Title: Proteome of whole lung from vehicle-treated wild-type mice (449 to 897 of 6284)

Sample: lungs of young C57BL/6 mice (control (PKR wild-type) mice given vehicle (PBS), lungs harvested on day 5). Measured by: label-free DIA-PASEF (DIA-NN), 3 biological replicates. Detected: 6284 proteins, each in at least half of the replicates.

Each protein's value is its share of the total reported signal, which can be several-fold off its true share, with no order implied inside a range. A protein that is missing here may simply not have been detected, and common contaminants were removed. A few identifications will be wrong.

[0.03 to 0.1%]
Gene name	Accession
Acad10	Q8K370
Acat1	Q8QZT1
Acsl1	P41216
Actr2	P61161
Add3	Q9QYB5
Ahsa1	Q8BK64
Ak3	Q9WTP7
Akr1a1	Q9JII6
Akr1e2	Q9DCT1
Akr7a2	Q8CG76
Aox3	G3X982
Ap2a2	P17427
Ap2s1	P62743
Apoa4	P06728
Aqp1	Q02013
Arf2	Q8BSL7
Arl3	Q9WUL7
Asah1	Q9WV54
Atp1a1	Q8VDN2
Atp5f1d	Q9D3D9
Atp6v1a	P50516
Atp6v1b2	P62814
Calu	O35887
Cand1	Q6ZQ38
Capg	P24452
Cast	P51125
Cct2	P80314
Cct5	P80316
Cct6a	P80317
Cct8	P42932
Cdh1	P09803
Chil3	O35744
Ckm	P07310
Copa	Q8CIE6
Copb1	Q9JIF7
Cp	Q61147
Crip2	Q9DCT8
Crk	Q64010
Csk	P41241
Ctnnb1	Q02248
Dars1	Q922B2
Dbi	P31786
Dcn	P28654
Dcps	Q9DAR7
Ddah1	Q9CWS0
Ddx17	Q501J6
Ddx6	P54823
Dhx9	O70133
Dnaja2	Q9QYJ0
Dpp4	P28843
Dpysl3	Q62188
Dusp3	Q9D7X3
Eef1b	O70251
Eef1g	Q9D8N0
Eif3f	Q9DCH4
Eif4h	Q9WUK2
Elavl1	P70372
Enpep	P16406
Eppk1	Q8R0W0
Eps8l2	Q99K30
Erp29	P57759
Ethe1	Q9DCM0
Evpl	Q9D952
Farsb	Q9WUA2
Fermt2	Q8CIB5
Fgb	Q8K0E8
G3bp1	P97855
Ganab	Q8BHN3
Gda	Q9R111
Glod4	Q9CPV4
Gmfb	Q9CQI3
Gmppb	Q8BTZ7
Gpi	P06745
Gprc5a	Q8BHL4
Gsta4	P24472
Gstt1	Q64471
Hars1	Q61035
Hibadh	Q99L13
Hmgb2	P30681
Hnrnpc	Q9Z204
Hp1bp3	Q3TEA8
Hpcal1	P62748
Hrg	Q9ESB3
Hsd11b1	P50172
Hspa9	P38647
Hspg2	Q05793
Icam1	P13597
Igha	A0A0A6YXW6
Immt	Q8CAQ8
Itga3	Q62470
Itgb1	P09055
Kank3	Q9Z1P7
Kars1	Q99MN1
Khdrbs1	Q60749
Khsrp	Q3U0V1
Kif5b	Q61768
Lamb1	P02469
Lims1	Q99JW4
Lpcat1	Q3TFD2
Lrg1	Q91XL1
Lrp1	Q91ZX7
Lrpap1	P55302
Ltf	P08071
Macf1	Q9QXZ0
Macroh2a1	Q9QZQ8
Maob	Q8BW75
Mapk1	P63085
Mccc1	Q99MR8
Mccc2	Q3ULD5
Mettl7a1	Q8C6B0
Misp3	A0A087WQ89
Mtap	Q9CQ65
Mthfd1	Q922D8
Myzap	Q3UIJ9
Naxe	Q8K4Z3
Ncald	Q91X97
Nde1	Q9CZA6
Ndufs1	Q91VD9
Ndufs3	Q9DCT2
Nedd4	P46935
Niban2	Q8R1F1
Nid2	O88322
Npm1	Q61937
Nsfl1c	Q9CZ44
Ostf1	Q62422
Otub1	Q7TQI3
Pabpc1	P29341
Pabpn1	Q8CCS6
Pafah1b3	Q61205
Pcbp1	P60335
Pcbp2	Q61990
Pccb	Q99MN9
Pdcd10	Q8VE70
Pdcd6	P12815
Pdcd6ip	Q9WU78
Pdhx	Q8BKZ9
Pdilt	Q9DAN1
Pdlim2	Q8R1G6
Pgls	Q9CQ60
Pkn1	P70268
Plpbp	Q9Z2Y8
Pls3	Q99K51
Plvap	Q91VC4
Plxdc2	Q9DC11
Postn	Q62009
Ppp1r7	Q3UM45
Ppp3ca	P63328
Psma1	Q9R1P4
Psma2	P49722
Psma5	Q9Z2U1
Psmb1	O09061
Psmd11	Q8BG32
Psmd6	Q99JI4
Psme1	P97371
Ptgis	O35074
Ptk2	P34152
Ptms	Q9D0J8
Pura	P42669
Pxn	Q8VI36
Pycr3	Q9DCC4
Pygb	Q8CI94
Pzp	Q61838
Qki	Q9QYS9
QNG1	G3X8U3
Rab1b	Q9D1G1
Rhoa	Q9QUI0
Rpl10	Q6ZWV3
Rpl10a	P53026
Rpl13a	P19253
Rpl7	P14148
Rplp0	P14869
Rpn1	Q91YQ5
Rps16	P14131
Rps5	P97461
Rps7	P62082
Rtn4	Q99P72
S100a10	P08207
S100g	P97816
Sars1	P26638
Scel	Q9EQG3
Sec23a	Q01405
Serpinb1a	Q9D154
Serpinb6	Q60854
Sh3bgrl3	Q91VW3
Slc25a3	Q8VEM8
Snx6	Q6P8X1
Sorbs1	Q62417
Sparc	P07214
Srsf10	Q9R0U0
Srsf3	P84104
Stmn1	P54227
Sucla2	Q9Z2I9
Syncrip	Q7TMK9
Tardbp	Q921F2
Tmed10	Q9D1D4
Tnks1bp1	P58871
Tnnt2	P50752
Tpi1	P17751
Tppp3	Q9CRB6
Tpt1	P63028
Tra2b	P62996
U2af2	P26369
Ube2v1	Q9CZY3
Ubqln1	Q8R317
Ubxn1	Q922Y1
Uqcrc2	Q9DB77
Utrn	E9Q6R7
Vapa	Q9WV55
Vdac1	Q60932
Vps29	Q9QZ88

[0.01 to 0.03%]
Symbol	Accession
Abcd3	P55096
Abce1	P61222
Abracl	Q4KML4
Acadvl	P50544
Actn2	Q9JI91
Actr1a	P61164
Actr3	Q99JY9
Adipoq	Q60994
Agrn	A2ASQ1
Ahcy	P50247
Ahcyl2	Q68FL4
Aifm1	Q9Z0X1
Akap12	Q9WTQ5
Akr1c14	Q91WT7
Aldh3a1	P47739
Amdhd2	Q8JZV7
Ap2b1	Q9DBG3
Ap2m1	P84091
Apeh	Q8R146
Aprt	P08030
Arap1	Q4LDD4
Arl6ip5	Q8R5J9
Arpc4	P59999
Arrb1	Q8BWG8
Atp6v1c1	Q9Z1G3
Blvra	Q9CY64
Bphl	Q8R164
Bub3	Q9WVA3
Ca1	P13634
Cap1	P40124
Capn1	O35350
Cavin3	Q91VJ2
Cct4	P80315
Cdc37	Q61081
Cdh5	P55284
Ces1c	P23953
Clint1	Q99KN9
Cmpk2	Q3U5Q7
Col18a1	P39061
Col1a2	Q01149
Col4a2	P08122
Coro1c	Q9WUM4
Cotl1	Q9CQI6
Cox4i1	P19783
Cox5a	P12787
Cox6b1	P56391
Cpq	Q9WVJ3
Crocc2	F6XLV1
Csnk2b	P67871
Ctbp1	O88712
Ctsc	P97821
Ctsh	P49935
Cyc1	Q9D0M3
Cyp2b19	O55071
Dag1	Q62165
Dctn1	O08788
Ddost	O54734
Dhx15	O35286
Dnaja1	P63037
Dnpep	Q9Z2W0
Dpt	Q9QZZ6
Dpy30	Q99LT0
Dr1	Q91WV0
Dync1li1	Q8R1Q8
Dynlrb1	P62627
Eci1	P42125
Eif3d	O70194
Eif3e	P60229
Eif3i	Q9QZD9
Eif6	O55135
Elob	P62869
Emilin1	Q99K41
Ephx1	Q9D379
Eprs1	Q8CGC7
Eps15l1	Q60902
Epx	P49290
Fabp3	P11404
Fdps	Q920E5
Fga	E9PV24
Fh	P97807
Fkbp4	P30416
Fubp1	Q91WJ8
Fubp3	A2AJ72
Galk1	Q9R0N0
Gar1	Q9CY66
Gars1	Q9CZD3
Gatd3	Q9D172
Gimap4	Q99JY3
Glo1	Q9CPU0
Gng12	Q9DAS9
Gng2	P63213
Got1	P05201
Grb2	Q60631
Gucy1a1	Q9ERL9
H2-L	P01897
H6pd	Q8CFX1
Hdac1	O09106
Hdgf	P51859
Hmox2	O70252
Hnrnpa0	Q9CX86
Hnrnpd	Q60668
Hnrnpll	Q921F4
Hnrnpr	Q8VHM5
Hnrnpul1	Q8VDM6
Hsd17b10	O08756
Hsd17b4	P51660
Hspa1b/Hspa1a	P17879
Hyou1	Q9JKR6
Iah1	Q9DB29
Idh3b	Q91VA7
Ifi35	Q9D8C4
Ilk	O55222
Isoc1	Q91V64
Isyna1	Q9JHU9
Itga1	Q3V3R4
Kank2	Q8BX02
Kng1	O08677
Lactb2	Q99KR3
Lamp3	Q7TST5
Lancl1	O89112
Lasp1	Q61792
Lman1	Q9D0F3
Lrrfip2	Q91WK0
Mapt	P10637
Mat2a	Q3THS6
Mesd	Q9ERE7
Mfap4	Q9D1H9
Mlf1	Q9QWV4
Mrc2	Q64449
Mtfr1l	Q9CWE0
Mtpn	P62774
Myof	Q69ZN7
Nampt	Q99KQ4
Ndufa4	Q62425
Ndufv2	Q9D6J6
Nes	Q6P5H2
Nit1	Q8VDK1
Nme1	P15532
Npepps	Q11011
Nsf	P46460
Nt5e	Q61503
Nudc	O35685
Numa1	E9Q7G0
Oplah	Q8K010
Oxsr1	Q6P9R2
Pacsin2	Q9WVE8
Paics	Q9DCL9
Palld	Q9ET54
Patj	Q63ZW7
Pcyt1a	P49586
Pdlim5	Q8CI51
Pdxk	Q8K183
Pepd	Q11136
Pgam1	Q9DBJ1
Pgam2	O70250
Pin1	Q9QUR7
Pip5k1c	O70161
Pitpna	P53810
Pnp	P23492
Polr3e	Q9CZT4
Ppp1r12a	Q9DBR7
Ppp2r1a	Q76MZ3
Prkacb	P68181
Prkcsh	O08795
Psma3	O70435
Psma7	Q9Z2U0
Psmb10	O35955
Psmb7	P70195
Psmd13	Q9WVJ2
Ptbp3	Q8BHD7
Ptgs1	P22437
Ptpn11	P35235
Rac1	P63001
Rad23b	P54728
Ralb	Q9JIW9
Ralbp1	Q62172
Rasip1	Q3U0S6
Rbm14	Q8C2Q3
Rbm8a	Q9CWZ3
Rbmx	Q9WV02
Rbp1	Q00915
Rcc1	Q8VE37
Rcn2	Q8BP92
Rpl3	P27659
Rpl5	P47962
Rpl8	P62918
Rplp1	P47955
Rps11	P62281
Rps13	P62301
Rps25	P62852
Rps3a	P97351
Rrbp1	Q99PL5
RTRAF	Q9CQE8
Ruvbl2	Q9WTM5
S100a1	P56565
Sap18	O55128
Sar1a	P36536
Selenof	Q9ERR7
Septin11	Q8C1B7
Septin9	Q80UG5
Serbp1	Q9CY58
Serpinb6b	O08804
Sf3b2	Q3UJB0
Sfn	O70456
Sh3glb1	Q9JK48
Smc1a	Q9CU62
Snd1	Q78PY7
Snrnp200	Q6P4T2
Snrnp70	Q62376
Snrpd3	P62320
Sntb2	Q61235
Snx12	O70493
Snx4	Q91YJ2
Sod2	P09671
Specc1l	Q2KN98
Spr	Q64105
Srm	Q64674
Ssb	P32067
Stk24	Q99KH8
Taldo1	Q93092
Tbca	P48428
Tcp1	P11983
Tgfbi	P82198
Tiprl	Q8BH58
Tjp2	Q9Z0U1
Tmem205	Q91XE8
Tnni3	P48787
Tollip	Q9QZ06
Tpd52l2	Q9CYZ2
Trappc3	O55013
Tsn	Q62348
Uqcrfs1	Q9CR68
Uqcrq	Q9CQ69
Vamp8	O70404
Vars1	Q9Z1Q9
Vps35	Q9EQH3
Vps4b	P46467
Vwf	Q8CIZ8
Yars1	Q91WQ3